Title: Gallus gallus UBN2 Ubinuclein 2

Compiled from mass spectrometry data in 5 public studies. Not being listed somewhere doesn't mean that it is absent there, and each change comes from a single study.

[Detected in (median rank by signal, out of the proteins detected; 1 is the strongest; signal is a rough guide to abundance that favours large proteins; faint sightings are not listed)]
  midbrain: rank 2700 of 5800 (1 study)
  bursa of Fabricius (Gallus gallus with Reticuloendotheliosis virus): rank 3700 of 5600 (1 study)
  DT40 cells: rank 4000 of 6100 (1 study)

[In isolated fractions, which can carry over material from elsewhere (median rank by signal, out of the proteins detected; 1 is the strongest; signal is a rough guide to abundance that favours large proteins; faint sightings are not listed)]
  DT40 cells, chromatin: rank 1200 of 4200 (1 study)

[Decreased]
  chondrogenic micromass cultures from chicken embryonic limb bud chondroprogenitor cells | day 6 vs day 1 of chondrogenic culture | 2.3-fold (n=3)